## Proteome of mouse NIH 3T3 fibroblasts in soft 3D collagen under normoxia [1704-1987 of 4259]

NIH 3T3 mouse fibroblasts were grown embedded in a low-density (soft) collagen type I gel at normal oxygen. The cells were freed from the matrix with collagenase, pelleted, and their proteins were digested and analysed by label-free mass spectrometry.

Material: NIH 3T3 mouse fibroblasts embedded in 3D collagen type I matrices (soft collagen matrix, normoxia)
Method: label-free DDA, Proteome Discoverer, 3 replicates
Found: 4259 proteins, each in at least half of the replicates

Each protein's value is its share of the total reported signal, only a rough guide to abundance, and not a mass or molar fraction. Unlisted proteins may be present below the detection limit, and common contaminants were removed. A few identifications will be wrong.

1704. Paip1 | 65 ppm
1705. Epdr1 | 65 ppm
1706. Cherp | 65 ppm
1707. Grwd1 | 65 ppm
1708. Qki | 65 ppm
1709. Stxbp1 | 64 ppm
1710. Luc7l3 | 64 ppm
1711. Fkbp2 | 64 ppm
1712. Atp6v0a1 | 64 ppm
1713. Son | 64 ppm
1714. Glg1 | 64 ppm
1715. Pdxdc1 | 64 ppm
1716. Ctsz | 64 ppm
1717. Ubl4a | 64 ppm
1718. Ppp1r21 | 64 ppm
1719. Dad1 | 64 ppm
1720. Arsb | 64 ppm
1721. Slc25a13 | 64 ppm
1722. Nid1 | 63 ppm
1723. Hmox2 | 63 ppm
1724. Hexa | 63 ppm
1725. Ak4 | 63 ppm
1726. Sec11a | 63 ppm
1727. Naxd | 63 ppm
1728. Tmem33 | 63 ppm
1729. Dnph1 | 63 ppm
1730. Ano6 | 63 ppm
1731. Dync1li2 | 63 ppm
1732. Ufd1 | 63 ppm
1733. Acp1 | 63 ppm
1734. Eef1e1 | 63 ppm
1735. Nadk2 | 63 ppm
1736. RtcA | 63 ppm
1737. Myo5a | 63 ppm
1738. Rdh11 | 63 ppm
1739. Eci2 | 63 ppm
1740. Nup214 | 63 ppm
1741. Csnk1a1 | 63 ppm
1742. Surf6 | 63 ppm
1743. Ddt | 63 ppm
1744. Plin2 | 63 ppm
1745. Plgrkt | 62 ppm
1746. Nagk | 62 ppm
1747. Coa3 | 62 ppm
1748. Cltb | 62 ppm
1749. Rragc | 62 ppm
1750. Paxbp1 | 62 ppm
1751. Hebp1 | 62 ppm
1752. Crkl | 62 ppm
1753. Hm13 | 62 ppm
1754. Ddx24 | 62 ppm
1755. Clptm1 | 62 ppm
1756. Eps15l1 | 61 ppm
1757. Pycr3 | 61 ppm
1758. Washc2 | 61 ppm
1759. Ppp2ca | 61 ppm
1760. Cobll1 | 61 ppm
1761. Snx4 | 61 ppm
1762. Mbnl2 | 61 ppm
1763. Pex5 | 61 ppm
1764. Pgls | 61 ppm
1765. Nme4 | 61 ppm
1766. Snrpf | 61 ppm
1767. Utp14a | 61 ppm
1768. Hspb8 | 61 ppm
1769. Mrpl41 | 61 ppm
1770. Sdf2 | 61 ppm
1771. Gla | 61 ppm
1772. Hs1bp3 | 60 ppm
1773. Hdac1 | 60 ppm
1774. Tor1aip1 | 60 ppm
1775. Golim4 | 60 ppm
1776. Cstf1 | 60 ppm
1777. Aaas | 60 ppm
1778. Arf6 | 60 ppm
1779. Gorasp2 | 60 ppm
1780. Bgn | 59 ppm
1781. Ap3m1 | 59 ppm
1782. Eif3j2 | 59 ppm
1783. Lrrc40 | 59 ppm
1784. Wdr43 | 59 ppm
1785. Sec23b | 59 ppm
1786. Svil | 59 ppm
1787. Pus7 | 59 ppm
1788. Eml1 | 58 ppm
1789. Lsm2 | 58 ppm
1790. Dnajc3 | 58 ppm
1791. Rin1 | 58 ppm
1792. Rad21 | 58 ppm
1793. Pofut2 | 58 ppm
1794. Cdk4 | 58 ppm
1795. Clip1 | 58 ppm
1796. Mcu | 58 ppm
1797. Scfd1 | 58 ppm
1798. Rnpep | 58 ppm
1799. Vps45 | 58 ppm
1800. Rae1 | 58 ppm
1801. Surf4 | 58 ppm
1802. Uqcr10 | 58 ppm
1803. Gyg1 | 58 ppm
1804. Tmx2 | 58 ppm
1805. Hdgfl3 | 58 ppm
1806. P3h4 | 58 ppm
1807. Polr1c | 58 ppm
1808. Atp6v0c | 58 ppm
1809. Cops8 | 58 ppm
1810. Acp6 | 57 ppm
1811. Fam50a | 57 ppm
1812. Gnas | 57 ppm
1813. Ccdc88a | 57 ppm
1814. Rbm8a | 57 ppm
1815. Cc2d1b | 57 ppm
1816. Aimp2 | 57 ppm
1817. Srpk1 | 57 ppm
1818. Prkra | 57 ppm
1819. Rcn2 | 57 ppm
1820. Mvk | 57 ppm
1821. Ptgs1 | 57 ppm
1822. Srprb | 57 ppm
1823. Hpcal1 | 57 ppm
1824. Nip7 | 57 ppm
1825. Chordc1 | 57 ppm
1826. Ppp5c | 56 ppm
1827. Sh3d19 | 56 ppm
1828. Fkbp5 | 56 ppm
1829. Acot13 | 56 ppm
1830. Rabgap1 | 56 ppm
1831. Stk24 | 56 ppm
1832. Sccpdh | 56 ppm
1833. Lypla1 | 56 ppm
1834. Ube3a | 56 ppm
1835. Atad1 | 56 ppm
1836. Fam98b | 56 ppm
1837. Mrpl43 | 56 ppm
1838. Tmlhe | 56 ppm
1839. Fam3c | 56 ppm
1840. Glb1 | 56 ppm
1841. Mrps35 | 56 ppm
1842. Phpt1 | 56 ppm
1843. Rcc1 | 56 ppm
1844. Ptgr3 | 56 ppm
1845. Noc2l | 55 ppm
1846. Rras | 55 ppm
1847. Ufl1 | 55 ppm
1848. Rasa3 | 55 ppm
1849. P3h3 | 55 ppm
1850. Ube4b | 55 ppm
1851. Tbcc | 55 ppm
1852. Abracl | 55 ppm
1853. Naga | 55 ppm
1854. Tmsb10 | 55 ppm
1855. Thoc2 | 55 ppm
1856. Stt3b | 55 ppm
1857. Praf2 | 55 ppm
1858. Nutf2 | 55 ppm
1859. Arfgap2 | 54 ppm
1860. Snx5 | 54 ppm
1861. Supt6h | 54 ppm
1862. Emc8 | 54 ppm
1863. Aldh16a1 | 54 ppm
1864. Rbpj | 54 ppm
1865. Mthfd2 | 54 ppm
1866. Acap2 | 54 ppm
1867. Mcts1 | 54 ppm
1868. Phf5a | 54 ppm
1869. Lclat1 | 54 ppm
1870. Lamtor1 | 54 ppm
1871. Col3a1 | 54 ppm
1872. Lactb2 | 54 ppm
1873. Rab3gap2 | 54 ppm
1874. Dpy19l3 | 54 ppm
1875. Ybx3 | 54 ppm
1876. Akap8 | 53 ppm
1877. Glyr1 | 53 ppm
1878. Smarce1 | 53 ppm
1879. Nae1 | 53 ppm
1880. Adprs | 53 ppm
1881. Pfdn5 | 53 ppm
1882. Clns1a | 53 ppm
1883. Gnl3 | 53 ppm
1884. Unc45a | 53 ppm
1885. Nek7 | 53 ppm
1886. Faf1 | 53 ppm
1887. Pcm1 | 53 ppm
1888. Mtx1 | 53 ppm
1889. Plekho2 | 52 ppm
1890. Cdk5 | 52 ppm
1891. Sec62 | 52 ppm
1892. Sephs1 | 52 ppm
1893. Thy1 | 52 ppm
1894. Znf326 | 52 ppm
1895. Hypk | 52 ppm
1896. Raver1 | 52 ppm
1897. Tmem109 | 52 ppm
1898. Sh3glb1 | 51 ppm
1899. Agk | 51 ppm
1900. Vps52 | 51 ppm
1901. Nup98 | 51 ppm
1902. Pdcd4 | 51 ppm
1903. Dnajc2 | 51 ppm
1904. Cnot10 | 51 ppm
1905. Gnl1 | 51 ppm
1906. Prkag1 | 51 ppm
1907. Usp15 | 51 ppm
1908. Smap | 51 ppm
1909. Wdr5 | 51 ppm
1910. Septin8 | 51 ppm
1911. Atp6v1g1 | 51 ppm
1912. Ppt1 | 51 ppm
1913. Mettl1 | 51 ppm
1914. Txlna | 51 ppm
1915. Epm2aip1 | 51 ppm
1916. Poldip2 | 51 ppm
1917. Galk2 | 51 ppm
1918. Pin1 | 50 ppm
1919. Snrpc | 50 ppm
1920. Gk | 50 ppm
1921. Hmbs | 50 ppm
1922. Sdhc | 50 ppm
1923. Dynll2 | 50 ppm
1924. Lage3 | 50 ppm
1925. Ppan | 50 ppm
1926. Txndc17 | 50 ppm
1927. Adrm1 | 50 ppm
1928. Ctps2 | 50 ppm
1929. Dag1 | 50 ppm
1930. Emc2 | 50 ppm
1931. Cpsf7 | 50 ppm
1932. Inppl1 | 50 ppm
1933. Psmg2 | 49 ppm
1934. Bysl | 49 ppm
1935. Xrcc5 | 49 ppm
1936. Cpped1 | 49 ppm
1937. Nup107 | 49 ppm
1938. Cebpz | 49 ppm
1939. Asap1 | 49 ppm
1940. Synpo | 49 ppm
1941. Eps15 | 49 ppm
1942. Utp3 | 49 ppm
1943. Ube2o | 49 ppm
1944. Ylpm1 | 49 ppm
1945. Uba5 | 49 ppm
1946. Gga1 | 49 ppm
1947. Stam | 49 ppm
1948. Hmgn1 | 49 ppm
1949. Comt | 49 ppm
1950. Pym1 | 48 ppm
1951. Frg1 | 48 ppm
1952. Nt5c | 48 ppm
1953. Trip13 | 48 ppm
1954. Flot1 | 48 ppm
1955. Pnpt1 | 48 ppm
1956. Nek9 | 48 ppm
1957. Znf638 | 48 ppm
1958. Agps | 48 ppm
1959. Fosl2 | 48 ppm
1960. Nenf | 48 ppm
1961. Napg | 48 ppm
1962. Spcs3 | 48 ppm
1963. Csnk2b | 48 ppm
1964. Rbm10 | 48 ppm
1965. Rer1 | 48 ppm
1966. Slc2a1 | 48 ppm
1967. Plxnb2 | 48 ppm
1968. Wdr82 | 48 ppm
1969. Carhsp1 | 47 ppm
1970. Cdk6 | 47 ppm
1971. Tsnax | 47 ppm
1972. Pelp1 | 47 ppm
1973. Mfn1 | 47 ppm
1974. Rpl7l1 | 47 ppm
1975. Ppif | 47 ppm
1976. Oga | 47 ppm
1977. Vti1b | 47 ppm
1978. Ptbp3 | 47 ppm
1979. Lsm14a | 47 ppm
1980. Arl3 | 47 ppm
1981. Degs1 | 47 ppm
1982. Agfg1 | 47 ppm
1983. Tomm34 | 47 ppm
1984. Tia1 | 47 ppm
1985. Pmpcb | 47 ppm
1986. Ccdc93 | 46 ppm
1987. Cnot3 | 46 ppm